== Protein changes in human OVCAR3 ovarian cancer cells after 24 h of wheldone ==

OVCAR3 high-grade serous ovarian cancer cells were treated with 1 µM wheldone or with DMSO vehicle for 24 hours. Wheldone is a fungal metabolite that the study identifies as an inhibitor of KIF11 (Eg5), the kinesin that pushes spindle poles apart. Blocking KIF11 leaves cells arrested in mitosis with monopolar spindles. Whole-cell proteins were compared by label-free mass spectrometry.

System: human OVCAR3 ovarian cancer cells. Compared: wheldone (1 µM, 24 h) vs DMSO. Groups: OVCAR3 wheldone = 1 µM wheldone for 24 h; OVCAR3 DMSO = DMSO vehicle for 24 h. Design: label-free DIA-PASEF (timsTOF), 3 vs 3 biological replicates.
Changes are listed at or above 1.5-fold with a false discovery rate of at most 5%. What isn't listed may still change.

Of 7256 proteins tested, 139 were higher and 135 lower in “OVCAR3 wheldone” than in “OVCAR3 DMSO”.

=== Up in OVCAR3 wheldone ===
gene	accession	description	fold	same direction in	q
IGFBP3	P17936	Insulin-like growth factor-binding protein 3	3.8-fold	3/3	0.0001
MAFF	Q9ULX9	Transcription factor MafF	3.3-fold	3/3	0.001
JMJD4	Q9H9V9	2-oxoglutarate and iron-dependent oxygenase JMJD4	3.2-fold	3/3	0.0008
GPBP1	Q86WP2	Vasculin	3.2-fold	3/3	0.002
FSTL1	Q12841	Follistatin-related protein 1	3.1-fold	3/3	3e-05
CCN1	O00622	CCN family member 1	3.1-fold	3/3	6e-05
TNC	P24821	Tenascin	3.1-fold	3/3	0.0001
THBS1	P07996	Thrombospondin-1	3.1-fold	3/3	3e-05
LAMA3	Q16787	Laminin subunit alpha-3	3-fold	3/3	5e-05
PLAU	P00749	Urokinase-type plasminogen activator	2.9-fold	3/3	0.0001
PLAT	P00750	Tissue-type plasminogen activator	2.6-fold	3/3	0.003
SPRY4	Q9C004	Protein sprouty homolog 4	2.6-fold	3/3	0.002
SPOCK2	Q92563	Testican-2	2.6-fold	3/3	0.0001
ATF3	P18847	Cyclic AMP-dependent transcription factor ATF-3	2.5-fold	3/3	0.001
SPARC	P09486	SPARC	2.5-fold	3/3	3e-05
AURKA	O14965	Aurora kinase A	2.5-fold	3/3	3e-05
SDC4	P31431	Syndecan-4	2.5-fold	3/3	0.0001
OSMR	Q99650	Oncostatin-M-specific receptor subunit beta	2.4-fold	3/3	0.02
ICAM1	P05362	Intercellular adhesion molecule 1	2.3-fold	3/3	0.0002
AURKB	Q96GD4	Aurora kinase B	2.3-fold	3/3	0.0001
EFNA1	P20827	Ephrin-A1	2.2-fold	3/3	0.0009
RHOB	P62745	Rho-related GTP-binding protein RhoB	2.2-fold	3/3	0.0003
PRR11	Q96HE9	Proline-rich protein 11	2.2-fold	3/3	5e-05
BIRC5	O15392	Baculoviral IAP repeat-containing protein 5	2.1-fold	3/3	0.0001
MYADM	Q96S97	Myeloid-associated differentiation marker	2.1-fold	3/3	0.0006
COL5A2	P05997	Collagen alpha-2(V) chain	2.1-fold	3/3	0.003
CDCA8	Q53HL2	Borealin	2.1-fold	3/3	0.0001
SPINT2	O43291	Kunitz-type protease inhibitor 2	2.1-fold	3/3	0.0002
RNF149	Q8NC42	E3 ubiquitin-protein ligase RNF149	2.1-fold	3/3	0.0003
HMMR	O75330	Hyaluronan mediated motility receptor	2.1-fold	3/3	0.0003
ITGB6	P18564	Integrin beta-6	2.1-fold	3/3	0.001
TACSTD2	P09758	Tumor-associated calcium signal transducer 2	2.1-fold	3/3	0.0001
FAM83D	Q9H4H8	Protein FAM83D	2.1-fold	3/3	0.0001
UBE2S	Q16763	Ubiquitin-conjugating enzyme E2 S	2-fold	3/3	0.0001
IGFBP2	P18065	Insulin-like growth factor-binding protein 2	2-fold	3/3	0.0001
TINAGL1	Q9GZM7	Tubulointerstitial nephritis antigen-like	2-fold	3/3	0.005
CCNB1	P14635	G2/mitotic-specific cyclin-B1	2-fold	3/3	0.0001
CRACD	Q6ZU35	Capping protein-inhibiting regulator of actin dynamics	2-fold	3/3	0.0003
ARHGAP11A	Q6P4F7	Rho GTPase-activating protein 11A	2-fold	3/3	0.0003
TNFSF9	P41273	Tumor necrosis factor ligand superfamily member 9	2-fold	3/3	0.003
CAV1	Q03135	Caveolin-1	2-fold	3/3	0.0008
AMOTL2	Q9Y2J4	Angiomotin-like protein 2	2-fold	3/3	0.0003
ESPL1	Q14674	Separin	2-fold	3/3	0.0003
SMC2	O95347	Structural maintenance of chromosomes protein 2	1.9-fold	3/3	9e-05
KIF11	P52732	Kinesin-like protein KIF11	1.9-fold	3/3	0.0007
NCAPH	Q15003	Condensin complex subunit 2	1.9-fold	3/3	0.0001
TAGLN	Q01995	Transgelin	1.9-fold	3/3	0.003
KIF22	Q14807	Kinesin-like protein KIF22	1.9-fold	3/3	0.0002
PIMREG	Q9BSJ6	Protein PIMREG	1.9-fold	3/3	0.0003
KIFC1	Q9BW19	Kinesin-like protein KIFC1	1.9-fold	3/3	0.0001
ADGRG1	Q9Y653	Adhesion G-protein coupled receptor G1	1.9-fold	3/3	0.0003
TACC3	Q9Y6A5	Transforming acidic coiled-coil-containing protein 3	1.9-fold	3/3	0.0009
SEMA3B	Q13214	Semaphorin-3B	1.9-fold	3/3	0.0003
NCAPD2	Q15021	Condensin complex subunit 1	1.9-fold	3/3	0.0001
TPM1	P09493	Tropomyosin alpha-1 chain	1.9-fold	3/3	0.0001
TSPAN14	Q8NG11	Tetraspanin-14	1.9-fold	3/3	0.001
CKAP5	Q14008	Cytoskeleton-associated protein 5	1.9-fold	3/3	0.0001
F3	P13726	Tissue factor	1.9-fold	3/3	0.004
TPX2	Q9ULW0	Targeting protein for Xklp2	1.9-fold	3/3	0.0002
ITGB3	P05106	Integrin beta-3	1.9-fold	3/3	0.0008
CD44	P16070	CD44 antigen	1.9-fold	3/3	0.001
SCEL	O95171	Sciellin	1.8-fold	3/3	0.01
MCAM	P43121	Cell surface glycoprotein MUC18	1.8-fold	3/3	0.0007
UGCG	Q16739	Ceramide glucosyltransferase	1.8-fold	3/3	0.001
GTSE1	Q9NYZ3	G2 and S phase-expressed protein 1	1.8-fold	3/3	0.006
NCAPG	Q9BPX3	Condensin complex subunit 3	1.8-fold	3/3	0.0001
CPNE3	O75131	Copine-3	1.8-fold	3/3	0.0009
SAMD4A	Q9UPU9	Protein Smaug homolog 1	1.8-fold	3/3	0.04
EPHA2	P29317	Ephrin type-A receptor 2	1.8-fold	3/3	0.001
ANLN	Q9NQW6	Anillin	1.8-fold	3/3	0.0009
KIF20A	O95235	Kinesin-like protein KIF20A	1.8-fold	3/3	0.0003
PLK1	P53350	Serine/threonine-protein kinase PLK1	1.8-fold	3/3	0.0003
TOP2A	P11388	DNA topoisomerase 2-alpha	1.8-fold	3/3	0.0007
SLC6A9	P48067	Sodium- and chloride-dependent glycine transporter 1	1.8-fold	3/3	0.002
ANXA1	P04083	Annexin A1	1.7-fold	3/3	0.0007
GPRC5A	Q8NFJ5	Retinoic acid-induced protein 3	1.7-fold	3/3	0.01
SPON1	Q9HCB6	Spondin-1	1.7-fold	3/3	0.001
KIF21B	O75037	Kinesin-like protein KIF21B	1.7-fold	3/3	0.004
KNTC1	P50748	Kinetochore-associated protein 1	1.7-fold	3/3	0.001
PLAUR	Q03405	Urokinase plasminogen activator surface receptor	1.7-fold	3/3	0.003
LDLR	P01130	Low-density lipoprotein receptor	1.7-fold	3/3	0.0005
INCENP	Q9NQS7	Inner centromere protein	1.7-fold	3/3	0.0003
ANXA4	P09525	Annexin A4	1.7-fold	3/3	0.001
S100A2	P29034	Protein S100-A2	1.7-fold	3/3	0.0008
FAM171A1	Q5VUB5	Protein FAM171A1	1.7-fold	3/3	0.03
DNAH6	Q9C0G6	Dynein axonemal heavy chain 6	1.7-fold	3/3	0.001
PLSCR1	O15162	Phospholipid scramblase 1	1.7-fold	3/3	0.009
CRYAB	P02511	Alpha-crystallin B chain	1.7-fold	3/3	0.001
JUN	P05412	Transcription factor Jun	1.7-fold	3/3	0.007
BUB1	O43683	Mitotic checkpoint serine/threonine-protein kinase BUB1	1.7-fold	3/3	0.003
MFGE8	Q08431	Lactadherin	1.7-fold	3/3	0.001
ANXA11	P50995	Annexin A11	1.7-fold	3/3	0.002
ANXA3	P12429	Annexin A3	1.7-fold	3/3	0.0005
CD9	P21926	CD9 antigen	1.6-fold	3/3	0.04
CST3	P01034	Cystatin-C	1.6-fold	3/3	0.002
L1CAM	P32004	Neural cell adhesion molecule L1	1.6-fold	3/3	0.001
ITM2B	Q9Y287	Integral membrane protein 2B	1.6-fold	3/3	0.0009
KIF18A	Q8NI77	Kinesin-like protein KIF18A	1.6-fold	3/3	0.007
SPAG5	Q96R06	Sperm-associated antigen 5	1.6-fold	3/3	0.001
ZWILCH	Q9H900	Protein zwilch homolog	1.6-fold	3/3	0.003
SMC4	Q9NTJ3	Structural maintenance of chromosomes protein 4	1.6-fold	3/3	0.0003
PHLDB1	Q86UU1	Pleckstrin homology-like domain family B member 1	1.6-fold	3/3	0.02
CCNB2	O95067	G2/mitotic-specific cyclin-B2	1.6-fold	3/3	0.001
ASPM	Q8IZT6	Abnormal spindle-like microcephaly-associated protein	1.6-fold	3/3	0.001
CA12	O43570	Carbonic anhydrase 12	1.6-fold	3/3	0.006
PLD2	O14939	Phospholipase D2	1.6-fold	3/3	0.01
OCLN	Q16625	Occludin	1.6-fold	3/3	0.0008
S100A11	P31949	Protein S100-A11	1.6-fold	3/3	0.001
TK1	P04183	Thymidine kinase, cytosolic	1.6-fold	3/3	0.002
PTPRJ	Q12913	Receptor-type tyrosine-protein phosphatase eta	1.6-fold	3/3	0.002
P3H2	Q8IVL5	Prolyl 3-hydroxylase 2	1.6-fold	3/3	0.002
CAMKK1	Q8N5S9	Calcium/calmodulin-dependent protein kinase kinase 1	1.6-fold	3/3	0.05
TNFRSF10A	O00220	Tumor necrosis factor receptor superfamily member 10A	1.6-fold	3/3	0.003
RUNX1	Q01196	Runt-related transcription factor 1	1.6-fold	3/3	0.002
GPC4	O75487	Glypican-4	1.6-fold	3/3	0.008
FAT1	Q14517	Protocadherin Fat 1	1.6-fold	3/3	0.001
CAVIN1	Q6NZI2	Caveolae-associated protein 1	1.6-fold	3/3	0.003
C2CD2L	O14523	Phospholipid transfer protein C2CD2L	1.6-fold	3/3	0.03
SNX24	Q9Y343	Sorting nexin-24	1.6-fold	3/3	0.005
DNAJB2	P25686	DnaJ homolog subfamily B member 2	1.5-fold	3/3	0.008
SLC2A6	Q9UGQ3	Solute carrier family 2, facilitated glucose transporter member 6	1.5-fold	3/3	0.007
ZWINT	O95229	Outer kinetochore KNL1 complex subunit ZWINT	1.5-fold	3/3	0.002
CAV2	P51636	Caveolin-2	1.5-fold	3/3	0.002
CD151	P48509	CD151 antigen	1.5-fold	3/3	0.002
EPDR1	Q9UM22	Mammalian ependymin-related protein 1	1.5-fold	3/3	0.03
KNSTRN	Q9Y448	Small kinetochore-associated protein	1.5-fold	3/3	0.007
RRAS	P10301	Ras-related protein R-Ras	1.5-fold	3/3	0.003
MICAL2	O94851	[F-actin]-monooxygenase MICAL2	1.5-fold	3/3	0.003
PSAP	P07602	Prosaposin	1.5-fold	3/3	0.003
MELTF	P08582	Melanotransferrin	1.5-fold	3/3	0.004
CHMP4C	Q96CF2	Charged multivesicular body protein 4c	1.5-fold	3/3	0.03
TIMP2	P16035	Metalloproteinase inhibitor 2	1.5-fold	3/3	0.003
TTF2	Q9UNY4	Transcription termination factor 2	1.5-fold	3/3	0.001
B3GNT5	Q9BYG0	Lactosylceramide 1,3-N-acetyl-beta-D-glucosaminyltransferase	1.5-fold	3/3	0.02
TNFRSF10B	O14763	Tumor necrosis factor receptor superfamily member 10B	1.5-fold	3/3	0.002
C3	P01024	Complement C3	1.5-fold	3/3	0.001
SLC1A4	P43007	Neutral amino acid transporter A	1.5-fold	3/3	0.003
FAM83G	A6ND36	Protein FAM83G	1.5-fold	3/3	0.01
CKAP2	Q8WWK9	Cytoskeleton-associated protein 2	1.5-fold	3/3	0.001

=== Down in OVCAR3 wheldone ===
gene name	protein id	name	fold	same direction in	q
POSTN	Q15063	Periostin	2.5-fold	3/3	0.02
CFAP97	Q9P2B7	Cilia- and flagella-associated protein 97	2.3-fold	2/2	0.03
PLIN2	Q99541	Perilipin-2	2.2-fold	3/3	0.002
AFF1	P51825	AF4/FMR2 family member 1	2.1-fold	3/3	0.04
REST	Q13127	RE1-silencing transcription factor	2-fold	3/3	0.002
JARID2	Q92833	Protein Jumonji	2-fold	3/3	0.01
SPICE1	Q8N0Z3	Spindle and centriole-associated protein 1	2-fold	3/3	0.0007
FOSL1	P15407	Fos-related antigen 1	1.9-fold	3/3	0.007
NR2F1	P10589	COUP transcription factor 1	1.9-fold	3/3	0.001
SSBP3	Q9BWW4	Single-stranded DNA-binding protein 3	1.8-fold	3/3	0.005
TICRR	Q7Z2Z1	Treslin	1.8-fold	3/3	0.008
POLR2K	P53803	DNA-directed RNA polymerases I, II, and III subunit RPABC4	1.8-fold	3/3	0.02
PRCC	Q92733	Proline-rich protein PRCC	1.8-fold	3/3	0.002
RBM47	A0AV96	RNA-binding protein 47	1.8-fold	3/3	0.0001
AHDC1	Q5TGY3	Transcription factor Gibbin	1.8-fold	3/3	0.0003
ESRP1	Q6NXG1	Epithelial splicing regulatory protein 1	1.7-fold	3/3	0.0002
PHF5A	Q7RTV0	PHD finger-like domain-containing protein 5A	1.7-fold	3/3	0.0003
PIP4P2	Q8N4L2	Type 2 phosphatidylinositol 4,5-bisphosphate 4-phosphatase	1.7-fold	3/3	0.003
ZBTB17	Q13105	Zinc finger and BTB domain-containing protein 17	1.7-fold	3/3	0.005
EHF	Q9NZC4	ETS homologous factor	1.7-fold	3/3	0.001
PLBD1	Q6P4A8	Phospholipase B-like 1	1.7-fold	3/3	0.001
NOL4L	Q96MY1	Nucleolar protein 4-like	1.7-fold	3/3	0.03
STON2	Q8WXE9	Stonin-2	1.7-fold	3/3	0.02
RECQL4	O94761	ATP-dependent DNA helicase Q4	1.7-fold	3/3	0.02
ZMYM3	Q14202	Zinc finger MYM-type protein 3	1.7-fold	3/3	0.0002
TRIM55	Q9BYV6	Tripartite motif-containing protein 55	1.7-fold	3/3	0.002
NEXN	Q0ZGT2	Nexilin	1.7-fold	3/3	0.0003
SNRPD2	P62316	Small nuclear ribonucleoprotein Sm D2	1.7-fold	3/3	0.0003
PHF8	Q9UPP1	Histone lysine demethylase PHF8	1.7-fold	3/3	0.001
NUDT16L1	Q9BRJ7	Tudor-interacting repair regulator protein	1.7-fold	3/3	0.0007
RALYL	Q86SE5	RNA-binding Raly-like protein	1.7-fold	3/3	0.02
CAAP1	Q9H8G2	Caspase activity and apoptosis inhibitor 1	1.7-fold	3/3	0.002
TUBB	P07437	Tubulin beta chain	1.6-fold	3/3	0.01
IQCJ-SCHIP1/SCHIP1	B3KU38	IQCJ-SCHIP1 readthrough transcript protein	1.6-fold	2/2	0.05
C2orf49	Q9BVC5	Ashwin	1.6-fold	3/3	0.002
TUBB1	Q9H4B7	Tubulin beta-1 chain	1.6-fold	2/2	0.04
ZHX2	Q9Y6X8	Zinc fingers and homeoboxes protein 2	1.6-fold	3/3	0.03
MAGED1	Q9Y5V3	Melanoma-associated antigen D1	1.6-fold	2/2	0.03
CWC15	Q9P013	Spliceosome-associated protein CWC15 homolog	1.6-fold	3/3	0.0003
SP110	Q9HB58	Sp110 nuclear body protein	1.6-fold	3/3	0.05
RBM45	Q8IUH3	RNA-binding protein 45	1.6-fold	3/3	0.002
CCNK	O75909	Cyclin-K	1.6-fold	3/3	0.001
RBM28	Q9NW13	RNA-binding protein 28	1.6-fold	3/3	0.0008
TRA2A	Q13595	Transformer-2 protein homolog alpha	1.6-fold	3/3	0.001
RPRD2	Q5VT52	Regulation of nuclear pre-mRNA domain-containing protein 2	1.6-fold	3/3	0.0009
CHTOP	Q9Y3Y2	Chromatin target of PRMT1 protein	1.6-fold	3/3	0.001
HNRNPUL2	Q1KMD3	Heterogeneous nuclear ribonucleoprotein U-like protein 2	1.6-fold	3/3	0.0009
RBM4	Q9BWF3	RNA-binding protein 4	1.6-fold	3/3	0.0009
STRBP	Q96SI9	Spermatid perinuclear RNA-binding protein	1.6-fold	3/3	0.0007
RPL7L1	Q6DKI1	Ribosomal protein uL30-like	1.6-fold	3/3	0.002
PBRM1	Q86U86	Protein polybromo-1	1.6-fold	3/3	0.001
CLK2	P49760	Dual specificity protein kinase CLK2	1.6-fold	3/3	0.001
TUBA1A	Q71U36	Tubulin alpha-1A chain	1.6-fold	3/3	0.008
TUBB6	Q9BUF5	Tubulin beta-6 chain	1.6-fold	3/3	0.02
SINHCAF	Q9NP50	SIN3-HDAC complex-associated factor	1.6-fold	3/3	0.002
SORL1	Q92673	Sortilin-related receptor	1.6-fold	3/3	0.001
ZNF593	O00488	Zinc finger protein 593	1.6-fold	3/3	0.003
THOC6	Q86W42	THO complex subunit 6	1.6-fold	3/3	0.001
CPSF6	Q16630	Cleavage and polyadenylation specificity factor subunit 6	1.6-fold	3/3	0.0007
LSM3	P62310	U6 snRNA-associated Sm-like protein LSm3	1.6-fold	3/3	0.0005
THOC2	Q8NI27	THO complex subunit 2	1.6-fold	3/3	0.0008
BRMS1	Q9HCU9	Breast cancer metastasis-suppressor 1	1.6-fold	3/3	0.02
ZCCHC3	Q9NUD5	Zinc finger CCHC domain-containing protein 3	1.6-fold	3/3	0.007
BUD31	P41223	Protein BUD31 homolog	1.6-fold	3/3	0.0009
NIFK	Q9BYG3	MKI67 FHA domain-interacting nucleolar phosphoprotein	1.6-fold	3/3	0.002
FAM76B	Q5HYJ3	Protein FAM76B	1.6-fold	3/3	0.04
RBM4B	Q9BQ04	RNA-binding protein 4B	1.6-fold	3/3	0.002
POLR2I	P36954	DNA-directed RNA polymerase II subunit RPB9	1.6-fold	3/3	0.001
DHX37	Q8IY37	Probable ATP-dependent RNA helicase DHX37	1.6-fold	3/3	0.001
RRS1	Q15050	Ribosome biogenesis regulatory protein homolog	1.6-fold	3/3	0.001
FTSJ3	Q8IY81	pre-rRNA 2'-O-ribose RNA methyltransferase FTSJ3	1.6-fold	3/3	0.001
PTBP2	Q9UKA9	Polypyrimidine tract-binding protein 2	1.5-fold	3/3	0.0009
KHSRP	Q92945	Far upstream element-binding protein 2	1.5-fold	3/3	0.001
NSRP1	Q9H0G5	Nuclear speckle splicing regulatory protein 1	1.5-fold	3/3	0.001
NFYA	P23511	Nuclear transcription factor Y subunit alpha	1.5-fold	3/3	0.009
SNRPF	P62306	Small nuclear ribonucleoprotein F	1.5-fold	3/3	0.003
RAD21	O60216	Double-strand-break repair protein rad21 homolog	1.5-fold	3/3	0.001
BRD2	P25440	Bromodomain-containing protein 2	1.5-fold	3/3	0.001
PAX8	Q06710	Paired box protein Pax-8	1.5-fold	3/3	0.0007
KDM4A	O75164	Lysine-specific demethylase 4A	1.5-fold	3/3	0.01
SYF2	O95926	Pre-mRNA-splicing factor SYF2	1.5-fold	3/3	0.001
SNRNP70	P08621	U1 small nuclear ribonucleoprotein 70 kDa	1.5-fold	3/3	0.001
CSTF3	Q12996	Cleavage stimulation factor subunit 3	1.5-fold	3/3	0.0009
SNRPD3	P62318	Small nuclear ribonucleoprotein Sm D3	1.5-fold	3/3	0.002
SNRPC	P09234	U1 small nuclear ribonucleoprotein C	1.5-fold	3/3	0.0009
RCOR3	Q9P2K3	REST corepressor 3	1.5-fold	3/3	0.001
RBM38	Q9H0Z9	RNA-binding protein 38	1.5-fold	3/3	0.03
DHX8	Q14562	ATP-dependent RNA helicase DHX8	1.5-fold	3/3	0.001
SF3B1	O75533	Splicing factor 3B subunit 1	1.5-fold	3/3	0.001
CLK4	Q9HAZ1	Dual specificity protein kinase CLK4	1.5-fold	3/3	0.04
DDX31	Q9H8H2	ATP-dependent DNA helicase DDX31	1.5-fold	3/3	0.001
CPSF4	O95639	Cleavage and polyadenylation specificity factor subunit 4	1.5-fold	3/3	0.002
MED28	Q9H204	Mediator of RNA polymerase II transcription subunit 28	1.5-fold	3/3	0.002
SREK1	Q8WXA9	Splicing regulatory glutamine/lysine-rich protein 1	1.5-fold	3/3	0.001
CPSF1	Q10570	Cleavage and polyadenylation specificity factor subunit 1	1.5-fold	3/3	0.001
ARID4A	P29374	AT-rich interactive domain-containing protein 4A	1.5-fold	3/3	0.03
CCAR1	Q8IX12	Cell division cycle and apoptosis regulator protein 1	1.5-fold	3/3	0.0007
WT1	P19544	Wilms tumor protein	1.5-fold	3/3	0.002
SMG6	Q86US8	Telomerase-binding protein EST1A	1.5-fold	3/3	0.04
UTP25	Q68CQ4	U3 small nucleolar RNA-associated protein 25 homolog	1.5-fold	3/3	0.001
SF3A1	Q15459	Splicing factor 3A subunit 1	1.5-fold	3/3	0.001
STAG1	Q8WVM7	Cohesin subunit SA-1	1.5-fold	3/3	0.002
HEXIM1	O94992	Protein HEXIM1	1.5-fold	3/3	0.01
SLC25A36	Q96CQ1	Solute carrier family 25 member 36	1.5-fold	3/3	0.04
FCF1	Q9Y324	rRNA-processing protein FCF1 homolog	1.5-fold	3/3	0.02
PDCD11	Q14690	Protein RRP5 homolog	1.5-fold	3/3	0.001
LSM8	O95777	U6 snRNA-associated Sm-like protein LSm8	1.5-fold	3/3	0.002
SNRPE	P62304	Small nuclear ribonucleoprotein E	1.5-fold	3/3	0.001
RPRD1A	Q96P16	Regulation of nuclear pre-mRNA domain-containing protein 1A	1.5-fold	3/3	0.001
POLDIP3	Q9BY77	Polymerase delta-interacting protein 3	1.5-fold	3/3	0.001
CEBPB	P17676	CCAAT/enhancer-binding protein beta	1.5-fold	3/3	0.003
SRSF11	Q05519	Serine/arginine-rich splicing factor 11	1.5-fold	3/3	0.0007
RBM17	Q96I25	Splicing factor 45	1.5-fold	3/3	0.001
DDX46	Q7L014	Probable ATP-dependent RNA helicase DDX46	1.5-fold	3/3	0.001
ILF2	Q12905	Interleukin enhancer-binding factor 2	1.5-fold	3/3	0.0009
RPF2	Q9H7B2	Ribosome production factor 2 homolog	1.5-fold	3/3	0.001
CPSF2	Q9P2I0	Cleavage and polyadenylation specificity factor subunit 2	1.5-fold	3/3	0.001
SF3A3	Q12874	Splicing factor 3A subunit 3	1.5-fold	3/3	0.0008
SF3B2	Q13435	Splicing factor 3B subunit 2	1.5-fold	3/3	0.001
ATF7	P17544	Cyclic AMP-dependent transcription factor ATF-7	1.5-fold	3/3	0.007
ADD3	Q9UEY8	Gamma-adducin	1.5-fold	3/3	0.001
DDX56	Q9NY93	Probable ATP-dependent RNA helicase DDX56	1.5-fold	3/3	0.001
ZFR	Q96KR1	Zinc finger RNA-binding protein	1.5-fold	3/3	0.0009
ESRRA	P11474	Steroid hormone receptor ERR1	1.5-fold	3/3	0.008
POLR2A	P24928	DNA-directed RNA polymerase II subunit RPB1	1.5-fold	3/3	0.001
FAM169A	Q9Y6X4	Soluble lamin-associated protein of 75 kDa	1.5-fold	3/3	0.01
ISG20L2	Q9H9L3	Interferon-stimulated 20 kDa exonuclease-like 2	1.5-fold	3/3	0.001
BMS1	Q14692	Ribosome biogenesis protein BMS1 homolog	1.5-fold	3/3	0.001
CHERP	Q8IWX8	Calcium homeostasis endoplasmic reticulum protein	1.5-fold	3/3	0.002
PAIP2	Q9BPZ3	Polyadenylate-binding protein-interacting protein 2	1.5-fold	3/3	0.05
BRIX1	Q8TDN6	Ribosome biogenesis protein BRX1 homolog	1.5-fold	3/3	0.001
CHD6	Q8TD26	Chromodomain-helicase-DNA-binding protein 6	1.5-fold	3/3	0.009
TXNL4A	P83876	Thioredoxin-like protein 4A	1.5-fold	3/3	0.02
INTS13	Q9NVM9	Integrator complex subunit 13	1.5-fold	3/3	0.001
DDX10	Q13206	Probable ATP-dependent RNA helicase DDX10	1.5-fold	3/3	0.003

Several mitotic regulators rise, including aurora kinases A and B, survivin (BIRC5), borealin (CDCA8) and TPX2, consistent with more cells held in mitosis. Part of such a change reflects a shift in cell-cycle distribution rather than regulation of individual proteins. Secreted and matrix proteins (thrombospondin-1, tenascin, urokinase) and stress-response transcription factors (ATF3, JUN) also go up, while several splicing factors decrease.